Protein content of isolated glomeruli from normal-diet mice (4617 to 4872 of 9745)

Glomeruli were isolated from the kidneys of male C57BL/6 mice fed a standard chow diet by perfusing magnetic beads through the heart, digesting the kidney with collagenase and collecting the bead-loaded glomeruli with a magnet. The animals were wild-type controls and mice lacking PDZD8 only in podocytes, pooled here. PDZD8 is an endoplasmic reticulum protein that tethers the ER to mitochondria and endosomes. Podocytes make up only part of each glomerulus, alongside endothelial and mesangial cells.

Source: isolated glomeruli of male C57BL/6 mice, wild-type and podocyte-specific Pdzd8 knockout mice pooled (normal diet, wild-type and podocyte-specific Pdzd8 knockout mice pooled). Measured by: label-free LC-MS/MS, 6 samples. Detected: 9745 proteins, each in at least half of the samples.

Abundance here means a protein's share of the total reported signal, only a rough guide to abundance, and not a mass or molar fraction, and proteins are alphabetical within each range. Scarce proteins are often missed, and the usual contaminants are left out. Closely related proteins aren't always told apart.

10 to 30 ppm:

| symbol | protein id | name |
| --- | --- | --- |
| Abhd11 | Q8K4F5 | sn-1-specific diacylglycerol lipase ABHD11 |
| Abraxas1 | Q8BPZ8 | BRCA1-A complex subunit Abraxas 1 |
| Acad12 | D3Z7X0 | Acyl-Coenzyme A dehydrogenase family, member 12 |
| Acd | Q5EE38 | Adrenocortical dysplasia protein |
| Acp2 | P24638 | Lysosomal acid phosphatase |
| Acsl3 | Q9CZW4 | Fatty acid CoA ligase Acsl3 |
| Aga | Q64191 | N(4)-(beta-N-acetylglucosaminyl)-L-asparaginase |
| Aida | Q8C4Q6 | Axin interactor, dorsalization-associated protein |
| Aldh18a1 | Q9Z110 | Delta-1-pyrroline-5-carboxylate synthase |
| Alg1 | Q921Q3 | Chitobiosyldiphosphodolichol beta-mannosyltransferase |
| Alkbh3 | Q8K1E6 | Alpha-ketoglutarate-dependent dioxygenase alkB homolog 3 |
| Alkbh5 | Q3TSG4 | RNA demethylase ALKBH5 |
| Als2 | Q920R0 | Alsin |
| Amfr | Q9R049 | E3 ubiquitin-protein ligase AMFR |
| Amt | Q8CFA2 | Aminomethyltransferase, mitochondrial |
| Atp1a2 | Q6PIE5 | Sodium/potassium-transporting ATPase subunit alpha-2 |
| Atxn1 | P54254 | Ataxin-1 |
| Atxn1l | P0C7T6 | Ataxin-1-like |
| Avl9 | Q80U56 | Late secretory pathway protein AVL9 homolog |
| Bccip | Q9CWI3 | BRCA2 and CDKN1A-interacting protein |
| Bcl9l | Q67FY2 | B-cell CLL/lymphoma 9-like protein |
| Bms1 | Q6PGF5 | BMS1 homolog, ribosome assembly protein (Yeast) |
| Bpgm | P15327 | Bisphosphoglycerate mutase |
| Bpnt2 | Q80V26 | Golgi-resident adenosine 3',5'-bisphosphate 3'-phosphatase |
| Brd7 | O88665 | Bromodomain-containing protein 7 |
| C6 | E9Q6D8 | Complement component C6 |
| Ccdc91 | Q9D8L5 | Coiled-coil domain-containing protein 91 |
| Cd36 | Q08857 | Platelet glycoprotein 4 |
| Cdc26 | Q99JP4 | Anaphase-promoting complex subunit CDC26 |
| Cdc42ep2 | Q8JZX9 | Cdc42 effector protein 2 |
| Ceacam1 | P31809 | Cell adhesion molecule CEACAM1 |
| Cebpz | P53569 | CCAAT/enhancer-binding protein zeta |
| Cgn | P59242 | Cingulin |
| Clec16a | Q80U30 | Protein CLEC16A |
| Cnot2 | Q8C5L3 | CCR4-NOT transcription complex subunit 2 |
| Cnot6l | Q8VEG6 | CCR4-NOT transcription complex subunit 6-like |
| Commd8 | Q9CZG3 | COMM domain-containing protein 8 |
| Cpne4 | Q8BLR2 | Copine-4 |
| Cwc25 | Q9DBF7 | Pre-mRNA-splicing factor CWC25 homolog |
| Cybb | Q61093 | NADPH oxidase 2 |
| Cyp26b1 | Q811W2 | Cytochrome P450 26B1 |
| Cyp2a4 | P15392 | Cytochrome P450 2A4 |
| Cyria | Q8BHZ0 | CYFIP-related Rac1 interactor A |
| Dcaf5 | Q80T85 | DDB1- and CUL4-associated factor 5 |
| Dcp1a | Q91YD3 | mRNA-decapping enzyme 1A |
| Ddhd2 | Q80Y98 | Triacylglycerol hydrolase DDHD2 |
| Dennd11 | Q3UHG7 | DENN domain-containing protein 11 |
| Dgcr8 | Q9EQM6 | Microprocessor complex subunit DGCR8 |
| Dgkb | Q6NS52 | Diacylglycerol kinase beta |
| Dhcr24 | Q8VCH6 | Delta(24)-sterol reductase |
| Dhx37 | Q6NZL1 | DEAH (Asp-Glu-Ala-His) box polypeptide 37 |
| Dhx40 | Q6PE54 | Probable ATP-dependent RNA helicase DHX40 |
| Dis3l | Q8C0S1 | DIS3-like exonuclease 1 |
| Dtd2 | Q8BHA3 | D-aminoacyl-tRNA deacylase 2 |
| Dusp28 | Q8BTR5 | Dual specificity phosphatase 28 |
| Dvl1 | P51141 | Segment polarity protein dishevelled homolog DVL-1 |
| Ehmt2 | Q9Z148 | Histone-lysine N-methyltransferase EHMT2 |
| Eloa | Q8CB77 | Elongin-A |
| Emilin1 | Q99K41 | EMILIN-1 |
| Eml6 | Q5SQM0 | Echinoderm microtubule-associated protein-like 6 |
| Enpp1 | P06802 | Ectonucleotide pyrophosphatase/phosphodiesterase family member 1 |
| Eppk1 | Q8R0W0 | Epiplakin |
| Eri3 | Q8C460 | ERI1 exoribonuclease 3 |
| Erlec1 | Q8VEH8 | Endoplasmic reticulum lectin 1 |
| Esf1 | Q3V1V3 | ESF1 homolog |
| F10 | O88947 | Coagulation factor X |
| F3 | P20352 | Tissue factor |
| Fam107b | Q3TGF2 | Protein FAM107B |
| Fam76a | Q922G2 | Protein FAM76A |
| Fam76b | Q80XP8 | Protein FAM76B |
| Fbn2 | Q61555 | Fibrillin-2 |
| Fbxo30 | Q8BJL1 | F-box only protein 30 |
| Fhip1b | Q3U2I3 | FHF complex subunit HOOK-interacting protein 1B |
| Fibp | Q9JI19 | Acidic fibroblast growth factor intracellular-binding protein |
| Flad1 | Q8R123 | FAD synthase |
| Fntb | Q8K2I1 | Protein farnesyltransferase subunit beta |
| Gabpb2 | P81069 | GA-binding protein subunit beta-2 |
| Gale | Q8R059 | UDP-glucose 4-epimerase |
| Gas6 | Q61592 | Growth arrest-specific protein 6 |
| Gca | Q8VC88 | Grancalcin |
| Ggps1 | Q9WTN0 | Geranylgeranyl pyrophosphate synthase |
| Gimap5 | Q8BWF2 | GTPase IMAP family member 5 |
| Golm2 | Q6P2L7 | Protein GOLM2 |
| Golph3 | Q9CRA5 | Golgi phosphoprotein 3 |
| Gpalpp1 | Q69ZC8 | GPALPP motifs-containing protein 1 |
| Gpatch11 | Q3UFS4 | G patch domain-containing protein 11 |
| Gprc5b | Q923Z0 | G-protein coupled receptor family C group 5 member B |
| Gse1 | Q3U3C9 | Genetic suppressor element 1 |
| H1f10 | Q80ZM5 | H1 histone family, member X |
| H2-Q7 | P14429 | H-2 class I histocompatibility antigen, Q7 alpha chain |
| Haao | Q78JT3 | 3-hydroxyanthranilate 3,4-dioxygenase |
| Hacd2 | Q9D3B1 | Very-long-chain (3R)-3-hydroxyacyl-CoA dehydratase 2 |
| Hace1 | Q3U0D9 | E3 ubiquitin-protein ligase HACE1 |
| Helb | Q6NVF4 | DNA helicase B |
| Helz | Q6DFV5 | Probable helicase with zinc finger domain |
| Hltf | Q6PCN7 | Helicase-like transcription factor |
| Hmga2 | P52927 | High mobility group protein HMGI-C |
| Hpf1 | Q8CFE2 | Histone PARylation factor 1 |
| Hps5 | P59438 | BLOC-2 complex member HPS5 |
| Hsbp1 | Q9CQZ1 | Heat shock factor-binding protein 1 |
| Ifi204 | P0DOV2 | Interferon-activable protein 204 |
| Ifit2 | Q64112 | Interferon-induced protein with tetratricopeptide repeats 2 |
| Ina | P46660 | Alpha-internexin |
| Itga2b | Q9QUM0 | Integrin alpha-IIb |
| Jagn1 | Q5XKN4 | Protein jagunal homolog 1 |
| Jam2 | Q9JI59 | Junctional adhesion molecule B |
| Kcnj5 | P48545 | G protein-activated inward rectifier potassium channel 4 |
| Ldah | Q8BVA5 | Lipid droplet-associated hydrolase |
| Lsg1 | Q3UM18 | Large subunit GTPase 1 homolog |
| Luc7l3 | Q5SUF2 | Luc7-like protein 3 |
| Mapk8 | Q91Y86 | Mitogen-activated protein kinase 8 |
| Mboat7 | Q8CHK3 | Membrane-bound acylglycerophosphatidylinositol O-acyltransferase MBOAT7 |
| Mcm4 | P49717 | DNA replication licensing factor MCM4 |
| Mlf2 | Q99KX1 | Myeloid leukemia factor 2 |
| Mrpl15 | Q9CPR5 | Large ribosomal subunit protein uL15m |
| Mrpl19 | Q9D338 | Large ribosomal subunit protein bL19m |
| Mrpl46 | Q9EQI8 | Large ribosomal subunit protein mL46 |
| Mrpl58 | Q8R035 | Large ribosomal subunit protein mL62 |
| Mrtfb | P59759 | Myocardin-related transcription factor B |
| Mtatp6 | P00848 | ATP synthase F(0) complex subunit a |
| Mtfp1 | Q9CRB8 | Mitochondrial fission process protein 1 |
| Mtmr14 | Q8VEL2 | Phosphatidylinositol-3,5-bisphosphate 3-phosphatase MTMR14 |
| Mvb12a | Q78HU3 | Multivesicular body subunit 12A |
| Myl6b | Q8CI43 | Myosin light chain 6B |
| Myo5a | Q99104 | Unconventional myosin-Va |
| N4bp3 | Q8C7U1 | NEDD4-binding protein 3 |
| Naa16 | Q9DBB4 | N-alpha-acetyltransferase 16, NatA auxiliary subunit |
| Nccrp1 | G3X9C2 | F-box only protein 50 |
| Ncoa2 | Q61026 | Nuclear receptor coactivator 2 |
| Ndufaf7 | Q9CWG8 | Protein arginine methyltransferase NDUFAF7, mitochondrial |
| Ndufs5 | Q99LY9 | NADH dehydrogenase [ubiquinone] iron-sulfur protein 5 |
| Nelfa | Q8BG30 | Negative elongation factor A |
| Nfat5 | Q9WV30 | Nuclear factor of activated T-cells 5 |
| Nfxl1 | E9Q8I7 | Nuclear transcription factor, X-box-binding-like 1 |
| Nmral1 | Q8K2T1 | NmrA-like family domain-containing protein 1 |
| Nradd | Q8CJ26 | Death domain-containing membrane protein NRADD |
| Nrbp1 | Q99J45 | Nuclear receptor-binding protein |
| Ntn4 | Q9JI33 | Netrin-4 |
| Nudcd2 | Q9CQ48 | NudC domain-containing protein 2 |
| Opa3 | Q505D7 | Optic atrophy 3 protein homolog |
| Orc3 | Q9JK30 | Origin recognition complex subunit 3 |
| Parl | Q5XJY4 | Presenilin-associated rhomboid-like protein, mitochondrial |
| Patl1 | Q3TC46 | Protein PAT1 homolog 1 |
| Pdzd2 | E9Q1M1 | PDZ domain-containing 2 |
| Pfdn1 | Q9CWM4 | Prefoldin subunit 1 |
| Pfdn4 | Q3UWL8 | Prefoldin subunit 4 |
| Phactr2 | B1AVP0 | Phosphatase and actin regulator |
| Phaf1 | Q922R1 | Phagosome assembly factor 1 |
| Phgdh | Q61753 | D-3-phosphoglycerate dehydrogenase |
| Pi4kb | Q8BKC8 | Phosphatidylinositol 4-kinase beta |
| Pik3cb | Q8BTI9 | Phosphatidylinositol 4,5-bisphosphate 3-kinase catalytic subunit beta isoform |
| Plekhg2 | Q6KAU7 | Pleckstrin homology domain-containing family G member 2 |
| Plgrkt | Q9D3P8 | Plasminogen receptor (KT) |
| Poglut2 | Q9JHP7 | Protein O-glucosyltransferase 2 |
| Pom121 | Q8K3Z9 | Nuclear envelope pore membrane protein POM 121 |
| Ppp1r11 | Q8K1L5 | E3 ubiquitin-protein ligase PPP1R11 |
| Ppp2r1b | Q7TNP2 | Serine/threonine-protein phosphatase 2A 65 kDa regulatory subunit A beta isoform |
| Prkar2b | P31324 | cAMP-dependent protein kinase type II-beta regulatory subunit |
| Prkcq | Q02111 | Protein kinase C theta type |
| Prkdc | P97313 | DNA-dependent protein kinase catalytic subunit |
| Psme3ip1 | Q91WE2 | PSME3-interacting protein |
| Ptdss1 | Q99LH2 | Phosphatidylserine synthase 1 |
| Ptgfrn | Q9WV91 | Prostaglandin F2 receptor negative regulator |
| Ptprj | Q64455 | Receptor-type tyrosine-protein phosphatase eta |
| Ptprk | P35822 | Receptor-type tyrosine-protein phosphatase kappa |
| Ptpru | B1AUH1 | Receptor-type tyrosine-protein phosphatase U |
| Pwp2 | Q8BU03 | Periodic tryptophan protein 2 homolog |
| Q8C5K5 | Q8C5K5 | Uncharacterized protein CXorf38 homolog |
| Rac2 | Q05144 | Ras-related C3 botulinum toxin substrate 2 |
| Rad54l2 | Q99NG0 | Helicase ARIP4 |
| Raver2 | Q7TPD6 | Ribonucleoprotein PTB-binding 2 |
| Rbm47 | Q91WT8 | RNA-binding protein 47 |
| Rfc4 | Q99J62 | Replication factor C subunit 4 |
| Rfc5 | Q9D0F6 | Replication factor C subunit 5 |
| Rhbdf1 | Q6PIX5 | Inactive rhomboid protein 1 |
| Ring1 | O35730 | E3 ubiquitin-protein ligase RING1 |
| Ripk3 | Q9QZL0 | Receptor-interacting serine/threonine-protein kinase 3 |
| Rnaset2a | C0HKG5 | Ribonuclease T2-A |
| Rnf2 | Q9CQJ4 | E3 ubiquitin-protein ligase RING2 |
| Rpap1 | Q80TE0 | RNA polymerase II-associated protein 1 |
| Rpe | Q8VEE0 | Ribulose-phosphate 3-epimerase |
| Rpf2 | Q9JJ80 | Ribosome production factor 2 homolog |
| Rrp12 | Q6P5B0 | RRP12-like protein |
| Rrp8 | Q9DB85 | Ribosomal RNA-processing protein 8 |
| Rtn4ip1 | Q924D0 | NAD(P)H oxidoreductase RTN4IP1, mitochondrial |
| Rtp4 | Q9ER80 | Receptor-transporting protein 4 |
| Rusf1 | Q91W34 | RUS family member 1 |
| Samd4a | Q8CBY1 | Protein Smaug homolog 1 |
| Sap30bp | Q02614 | SAP30-binding protein |
| Scaf8 | Q6DID3 | SR-related and CTD-associated factor 8 |
| Scaper | F8VQ70 | S phase cyclin A-associated protein in the ER |
| Sdc2 | P43407 | Syndecan-2 |
| Sema3e | P70275 | Semaphorin-3E |
| Senp6 | Q6P7W0 | Sentrin-specific protease 6 |
| Setd1a | E9PYH6 | Histone-lysine N-methyltransferase SETD1A |
| Shfl | Q8CAK3 | Shiftless antiviral inhibitor of ribosomal frameshifting protein homolog |
| Shoc2 | O88520 | Leucine-rich repeat protein SHOC-2 |
| Slc22a2 | O70577 | Solute carrier family 22 member 2 |
| Slc25a16 | Q8C0K5 | Solute carrier family 25 member 16 |
| Slc25a17 | O70579 | Peroxisomal membrane protein PMP34 |
| Slc39a7 | Q31125 | Zinc transporter SLC39A7 |
| Slc66a3 | Q8C6U2 | Solute carrier family 66 member 3 |
| Slc67a1 | Q78KK3 | Solute carrier family 22 member 18 |
| Slirp | Q9D8T7 | SRA stem-loop-interacting RNA-binding protein, mitochondrial |
| Smndc1 | Q8BGT7 | Survival of motor neuron-related-splicing factor 30 |
| Snapin | Q9Z266 | SNARE-associated protein Snapin |
| Snx14 | Q8BHY8 | Sorting nexin-14 |
| Sp100 | O35892 | Nuclear autoantigen Sp-100 |
| Sp110 | Q8BVK9 | Sp110 nuclear body protein |
| Spta1 | P08032 | Spectrin alpha chain, erythrocytic 1 |
| Src | P05480 | Proto-oncogene tyrosine-protein kinase Src |
| Srp9 | P49962 | Signal recognition particle 9 kDa protein |
| Ssbp1 | Q9CYR0 | Single-stranded DNA-binding protein, mitochondrial |
| Stk24 | Q99KH8 | Serine/threonine-protein kinase 24 |
| Stx16 | Q8BVI5 | Syntaxin-16 |
| Syf2 | Q9D198 | Pre-mRNA-splicing factor SYF2 |
| Szrd1 | Q6NXN1 | SUZ RNA-binding domain-containing |
| Taco1 | Q8K0Z7 | Translational activator of cytochrome c oxidase 1 |
| Taf2 | Q8C176 | Transcription initiation factor TFIID subunit 2 |
| Tanc2 | A2A690 | Protein TANC2 |
| Tax1bp3 | Q9DBG9 | Tax1-binding protein 3 |
| Thoc3 | Q8VE80 | THO complex subunit 3 |
| Timm21 | Q8CCM6 | Mitochondrial import inner membrane translocase subunit Tim21 |
| Timmdc1 | Q8BUY5 | Complex I assembly factor TIMMDC1, mitochondrial |
| Tlr3 | Q99MB1 | Toll-like receptor 3 |
| Tmcc3 | Q8R310 | Transmembrane and coiled-coil domain protein 3 |
| Tmed1 | Q3V009 | Transmembrane emp24 domain-containing protein 1 |
| Tmem176b | Q9R1Q6 | Transmembrane protein 176B |
| Tmem63a | Q91YT8 | Mechanosensitive cation channel TMEM63A |
| Tmem9b | Q9JJR8 | Transmembrane protein 9B |
| Trabd | Q99JY4 | TraB domain-containing protein |
| Trex1 | Q91XB0 | Three-prime repair exonuclease 1 |
| Trim34a | Q99PP6 | E3 ubiquitin-protein ligase TRIM34A |
| Tsen34 | Q8BMZ5 | tRNA-splicing endonuclease subunit Sen34 |
| Ttr | P07309 | Transthyretin |
| Tubb1 | A2AQ07 | Tubulin beta-1 chain |
| Tulp3 | O88413 | Tubby-related protein 3 |
| Ube2g2 | P60605 | Ubiquitin-conjugating enzyme E2 G2 |
| Ubl4a | P21126 | Ubiquitin-like protein 4A |
| Uhrf2 | Q7TMI3 | E3 ubiquitin-protein ligase UHRF2 |
| Unc13d | B2RUP2 | Protein unc-13 homolog D |
| Unk | Q8BL48 | RING finger protein unkempt homolog |
| Urgcp | Q5NCI0 | Up-regulator of cell proliferation |
| Use1 | Q9CQ56 | Vesicle transport protein USE1 |
| Utp14a | Q640M1 | U3 small nucleolar RNA-associated protein 14 homolog A |
| Utp6 | Q8VCY6 | U3 small nucleolar RNA-associated protein 6 homolog |
| Wdr12 | Q9JJA4 | Ribosome biogenesis protein WDR12 |
| Wdr45 | Q91VM3 | WD repeat domain phosphoinositide-interacting protein 4 |
| Zbtb7a | O88939 | Zinc finger and BTB domain-containing protein 7A |
| Zbtb8os | Q505B7 | Protein archease |
| Zdhhc14 | Q8BQQ1 | Palmitoyltransferase ZDHHC14 |
| Zfand6 | Q9DCH6 | AN1-type zinc finger protein 6 |
| Zfhx3 | Q61329 | Zinc finger homeobox protein 3 |
| Zfp512b | B7ZCR6 | Zinc finger protein 512B |
| Znf148 | Q61624 | Zinc finger protein 148 |
| Znf516 | Q7TSH3 | Zinc finger protein 516 |